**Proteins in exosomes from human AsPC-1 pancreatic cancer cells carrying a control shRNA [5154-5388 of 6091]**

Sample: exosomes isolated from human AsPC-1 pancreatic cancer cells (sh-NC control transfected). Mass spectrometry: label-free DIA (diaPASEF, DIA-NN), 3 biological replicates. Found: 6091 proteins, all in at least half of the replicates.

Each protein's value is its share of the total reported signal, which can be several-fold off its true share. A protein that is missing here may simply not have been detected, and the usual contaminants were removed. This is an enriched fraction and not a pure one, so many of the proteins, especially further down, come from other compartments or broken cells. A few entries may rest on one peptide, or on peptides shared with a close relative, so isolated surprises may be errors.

| rank | gene | share (ppm) | usual location |
| --- | --- | --- | --- |
| 5154 | MED24 | 12 | nucleus |
| 5155 | RIOK1 | 12 | cytoplasm and cytosol |
| 5156 | TNIP2 | 12 | cytoplasm and nucleus |
| 5157 | RBCK1 | 12 |  |
| 5158 | SRPX2 | 12 | secreted and cytoplasm |
| 5159 | POMGNT1 | 12 | Golgi |
| 5160 | OTUD7B | 12 | cytoplasm and nucleus |
| 5161 | MTMR3 | 12 | cytoplasm and cytosol |
| 5162 | ERCC4 | 12 | nucleus and chromosome |
| 5163 | HPS6 | 12 | microsome membrane and cytoplasm |
| 5164 | DGKA | 12 | cytoplasm and cytosol |
| 5165 | STN1 | 12 | nucleus and chromosome |
| 5166 | RELB | 12 | nucleus and cytoplasm |
| 5167 | SEMG1 | 12 | secreted |
| 5168 | SDR39U1 | 12 |  |
| 5169 | ARAP3 | 12 | cytoplasm and cytoskeleton |
| 5170 | RNASEL | 12 | cytoplasm and mitochondrion |
| 5171 | NPTX1 | 12 | secreted and cytoplasmic vesicle |
| 5172 | GEMIN4 | 12 | cytoplasm and nucleus |
| 5173 | PON2 | 12 | membrane |
| 5174 | SHANK3 | 12 | cytoplasm and postsynaptic density |
| 5175 | PPP1R13L | 12 | cytoplasm and nucleus |
| 5176 | SLC39A11 | 12 | cell membrane and nucleus |
| 5177 | SFT2D2 | 12 | membrane |
| 5178 | GTF3C5 | 12 | nucleus |
| 5179 | TANC1 | 12 | postsynaptic density |
| 5180 | PC | 12 | mitochondrion |
| 5181 | HPS3 | 12 | cytoplasm and cytosol |
| 5182 | SLC6A8 | 12 | cell membrane and apical cell membrane |
| 5183 | RNF13 | 12 | endoplasmic reticulum and late endosome membrane |
| 5184 | BNIP1 | 12 | endoplasmic reticulum and mitochondrion |
| 5185 | LAS1L | 12 | nucleus and nucleolus |
| 5186 | CEP41 | 12 | cytoplasm and cytoskeleton |
| 5187 | HDAC6 | 12 | cytoplasm and cytoskeleton |
| 5188 | MEA1 | 12 |  |
| 5189 | ARFGAP3 | 12 | cytoplasm and Golgi |
| 5190 | MRPL44 | 12 | mitochondrion |
| 5191 | PNKD | 12 | cell membrane and mitochondrion |
| 5192 | KBTBD2 | 12 |  |
| 5193 | NOC4L | 12 | nucleus and nucleolus |
| 5194 | LRATD2 | 12 |  |
| 5195 | NCAPD3 | 12 | nucleus |
| 5196 | ZNF667 | 12 | nucleus |
| 5197 | STARD3 | 11 | late endosome membrane |
| 5198 | HEG1 | 11 | cell membrane and cell junction |
| 5199 | WDR55 | 11 | nucleus and nucleolus |
| 5200 | COX20 | 11 | mitochondrion |
| 5201 | NAA20 | 11 | cytoplasm and nucleus |
| 5202 | FRRS1 | 11 | membrane |
| 5203 | IRAK1 | 11 | cytoplasm and nucleus |
| 5204 | PITHD1 | 11 | cytoplasm |
| 5205 | NFU1 | 11 | mitochondrion and cytoplasm |
| 5206 | GAB2 | 11 | cytoplasm and cell membrane |
| 5207 | ACBD5 | 11 | peroxisome |
| 5208 | AREG | 11 | membrane |
| 5209 | ENDOG | 11 | mitochondrion |
| 5210 | FGD4 | 11 | cytoplasm and cytoskeleton |
| 5211 | LSM1 | 11 | cytoplasm and p-body |
| 5212 | METTL26 | 11 |  |
| 5213 | MT-CO1 | 11 | mitochondrion |
| 5214 | VCF1 | 11 |  |
| 5215 | MAGEB2 | 11 |  |
| 5216 | MRPL45 | 11 | mitochondrion |
| 5217 | PTPRO | 11 | membrane |
| 5218 | YME1L1 | 11 | mitochondrion |
| 5219 | IBA57 | 11 | mitochondrion |
| 5220 | NME7 | 11 | cytoplasm and cytoskeleton |
| 5221 | CRYL1 | 11 | cytoplasm |
| 5222 | CNOT2 | 11 | cytoplasm and nucleus |
| 5223 | HOMER1 | 11 | cytoplasm and postsynaptic density |
| 5224 | TGFB1I1 | 11 | cell junction and focal adhesion |
| 5225 | TTC39C | 11 |  |
| 5226 | NLRP5 | 11 | cytoplasm and cytoplasmic vesicle |
| 5227 | GPR89A | 11 | Golgi |
| 5228 | TEC | 11 | cytoplasm and cell membrane |
| 5229 | GPS2 | 11 | nucleus and mitochondrion |
| 5230 | TTC39B | 11 |  |
| 5231 | RAPGEF1 | 11 | early endosome |
| 5232 | BRAT1 | 11 | nucleus and cytoplasm |
| 5233 | FBLN5 | 11 | secreted and extracellular space |
| 5234 | BRMS1L | 11 | nucleus |
| 5235 | ZYG11B | 11 | cytoplasm |
| 5236 | BMI1 | 11 | nucleus and cytoplasm |
| 5237 | ASMTL | 11 |  |
| 5238 | CD300LF | 11 | cell membrane |
| 5239 | FAM114A1 | 11 | cytoplasm |
| 5240 | ZFTRAF1 | 11 | cytoplasm and perinuclear region |
| 5241 | POFUT2 | 11 | endoplasmic reticulum and Golgi |
| 5242 | DAPK3 | 11 | nucleus and pml body |
| 5243 | DACH1 | 11 | nucleus |
| 5244 | AS3MT | 11 | cytoplasm and cytosol |
| 5245 | HDAC10 | 11 | cytoplasm and nucleus |
| 5246 | FADS2 | 11 | endoplasmic reticulum |
| 5247 | CDYL | 11 | nucleus and chromosome |
| 5248 | GRK4 | 11 | cytoplasm and cell cortex |
| 5249 | ANKLE2 | 11 | endoplasmic reticulum |
| 5250 | RIF1 | 11 | nucleus and chromosome |
| 5251 | ZFPL1 | 11 | Golgi |
| 5252 | MRPL9 | 11 | mitochondrion |
| 5253 | B3GNT2 | 11 | Golgi |
| 5254 | FUT4 | 11 | Golgi |
| 5255 | SEMA3C | 11 | secreted |
| 5256 | TDRKH | 11 | cytoplasm and mitochondrion |
| 5257 | RTF2 | 11 | chromosome |
| 5258 | RGS19 | 11 | membrane |
| 5259 | SELENOI | 11 | endoplasmic reticulum |
| 5260 | TXLNG | 11 | nucleus and cytoplasm |
| 5261 | HDDC2 | 11 |  |
| 5262 | TLK2 | 11 | nucleus and nucleoplasm |
| 5263 | PYCR1 | 11 | mitochondrion |
| 5264 | PDGFRL | 11 | secreted |
| 5265 | SERF2 | 11 |  |
| 5266 | XDH | 11 | cytoplasm and peroxisome |
| 5267 | NT5DC2 | 11 | cytoplasm |
| 5268 | ZC3HC1 | 11 | nucleus |
| 5269 | INCENP | 11 | nucleus and chromosome |
| 5270 | DDX60 | 11 | cytoplasm |
| 5271 | RING1 | 11 | nucleus |
| 5272 | TM9SF1 | 11 | lysosome and cytoplasmic vesicle |
| 5273 | BPTF | 11 | cytoplasm and nucleus |
| 5274 | TTC27 | 11 |  |
| 5275 | ZGPAT | 11 | nucleus |
| 5276 | MT1F | 11 |  |
| 5277 | COQ7 | 11 | mitochondrion and nucleus |
| 5278 | CHST3 | 11 | Golgi |
| 5279 | SVIL | 11 | cell membrane and cytoplasm |
| 5280 | MECR | 11 | mitochondrion and cytoplasm |
| 5281 | SCO2 | 11 | mitochondrion |
| 5282 | SLC25A19 | 11 | mitochondrion |
| 5283 | RAG2 | 11 | nucleus |
| 5284 | ZBTB22 | 11 | nucleus |
| 5285 | UQCC1 | 11 | mitochondrion and cytoplasmic vesicle |
| 5286 | PPP1R12C | 11 | cytoplasm and cytoskeleton |
| 5287 | BTD | 11 | secreted and extracellular space |
| 5288 | BSDC1 | 11 |  |
| 5289 | CDV3 | 11 | cytoplasm |
| 5290 | HEATR5A | 11 |  |
| 5291 | SAMD4B | 11 | cytoplasm and nucleus |
| 5292 | FRMD4B | 11 | cytoplasm and cytoskeleton |
| 5293 | TMC6 | 11 | endoplasmic reticulum and Golgi |
| 5294 | TSPAN8 | 11 | cell membrane |
| 5295 | CIAO2A | 11 | cytoplasm |
| 5296 | CBLL1 | 11 | nucleus and nucleoplasm |
| 5297 | NBR1 | 11 | cytoplasm and cytoplasmic vesicle |
| 5298 | UGCG | 11 | Golgi |
| 5299 | MRPS28 | 11 | mitochondrion |
| 5300 | RNPC3 | 11 | nucleus |
| 5301 | POLR1E | 11 | nucleus and nucleolus |
| 5302 | NAGLU | 11 | lysosome |
| 5303 | RSPRY1 | 11 | secreted |
| 5304 | YARS2 | 11 | mitochondrion |
| 5305 | UBE2G1 | 11 |  |
| 5306 | RIPK3 | 11 | cytoplasm and cytosol |
| 5307 | TMEM70 | 11 | mitochondrion |
| 5308 | ARL6 | 11 | cell projection and cilium membrane |
| 5309 | FANCI | 11 | nucleus and cytoplasm |
| 5310 | GCHFR | 11 | nucleus and cytoplasm |
| 5311 | RIPK2 | 11 | cytoplasm and cell membrane |
| 5312 | LRRC31 | 11 |  |
| 5313 | DESI2 | 11 | cytoplasm |
| 5314 | RBPMS2 | 11 | cytoplasm and nucleus |
| 5315 | SFN | 11 | cytoplasm and nucleus |
| 5316 | MGMT | 11 | nucleus |
| 5317 | MLH1 | 11 | nucleus and chromosome |
| 5318 | HCCS | 11 | mitochondrion and membrane |
| 5319 | URB2 | 11 | nucleus and nucleolus |
| 5320 | SPTLC2 | 11 | endoplasmic reticulum |
| 5321 | DAPP1 | 11 | cytoplasm and membrane |
| 5322 | MAP4K3 | 11 |  |
| 5323 | AKAP9 | 11 | Golgi and cytoplasm |
| 5324 | LRSAM1 | 11 | cytoplasm |
| 5325 | STRADA | 11 | nucleus and cytoplasm |
| 5326 | MAIP1 | 10 | mitochondrion |
| 5327 | ENDOD1 | 10 | secreted |
| 5328 | TBCK | 10 | cytoplasm and cytoskeleton |
| 5329 | EP300 | 10 | cytoplasm and nucleus |
| 5330 | ATP8B4 | 10 | cell membrane and Golgi |
| 5331 | MTFR1L | 10 | mitochondrion |
| 5332 | ARFIP2 | 10 | Golgi |
| 5333 | IMPACT | 10 | cytoplasm |
| 5334 | TIGAR | 10 | cytoplasm and nucleus |
| 5335 | RB1CC1 | 10 | nucleus and cytoplasm |
| 5336 | TTI1 | 10 | cytoplasm |
| 5337 | ERO1B | 10 | endoplasmic reticulum |
| 5338 | FBXO30 | 10 |  |
| 5339 | KTI12 | 10 |  |
| 5340 | NUDT4 | 10 | cytoplasm |
| 5341 | BRAP | 10 | cytoplasm |
| 5342 | MPP2 | 10 | cytoplasm and cytoskeleton |
| 5343 | CCDC97 | 10 | nucleus |
| 5344 | PAXBP1 | 10 | nucleus |
| 5345 | CAMKK2 | 10 | nucleus and cytoplasm |
| 5346 | CNK3/IPCEF1 | 10 |  |
| 5347 | PACSIN3 | 10 | cytoplasm and cell membrane |
| 5348 | GLCE | 10 | Golgi |
| 5349 | ADAMTS13 | 10 | secreted |
| 5350 | GSTCD | 10 | cytoplasm |
| 5351 | UGT1A10 | 10 | endoplasmic reticulum |
| 5352 | NOL9 | 10 | nucleus and nucleolus |
| 5353 | AGMAT | 10 | mitochondrion |
| 5354 | ABCB7 | 10 | mitochondrion |
| 5355 | EIF2D | 10 | cytoplasm |
| 5356 | ACBD6 | 10 | cytoplasm and nucleus |
| 5357 | MRPL46 | 10 | mitochondrion |
| 5358 | WDFY3 | 10 | nucleus and cytoplasm |
| 5359 | ISG20 | 10 | nucleus and nucleolus |
| 5360 | CDH1 | 10 | cell junction and adherens junction |
| 5361 | TBC1D4 | 10 | cytoplasm |
| 5362 | NISCH | 10 | cell membrane and cytoplasm |
| 5363 | BLOC1S2 | 10 | cytoplasm and cytoskeleton |
| 5364 | ZDHHC9 | 10 | endoplasmic reticulum and Golgi |
| 5365 | COX6C | 10 | mitochondrion |
| 5366 | RPP25L | 10 | nucleus |
| 5367 | INTS8 | 10 | nucleus and chromosome |
| 5368 | TMEM102 | 10 | cell membrane |
| 5369 | NANP | 10 |  |
| 5370 | USP38 | 10 | cytoplasm and nucleus |
| 5371 | GXYLT1 | 10 | membrane |
| 5372 | FAM3A | 10 | secreted |
| 5373 | UBXN6 | 10 | cytoplasm and cytosol |
| 5374 | ZFYVE21 | 10 | cell junction and focal adhesion |
| 5375 | LPGAT1 | 10 | endoplasmic reticulum |
| 5376 | FOCAD | 10 | cell junction and focal adhesion |
| 5377 | UBR1 | 10 | cytoplasm and cytosol |
| 5378 | DDX55 | 10 | nucleus and nucleoplasm |
| 5379 | TINAGL1 | 10 | secreted |
| 5380 | NOSIP | 10 | cytoplasm and nucleus |
| 5381 | SCD | 10 | endoplasmic reticulum |
| 5382 | SVIP | 10 | membrane and smooth endoplasmic reticulum membrane |
| 5383 | EMC2 | 10 | endoplasmic reticulum |
| 5384 | PARP2 | 10 | nucleus and chromosome |
| 5385 | VCAM1 | 10 | cell membrane and secreted |
| 5386 | SYNE1 | 10 | nucleus and cytoplasm |
| 5387 | MED25 | 10 | nucleus |
| 5388 | FSTL1 | 9.9 | secreted |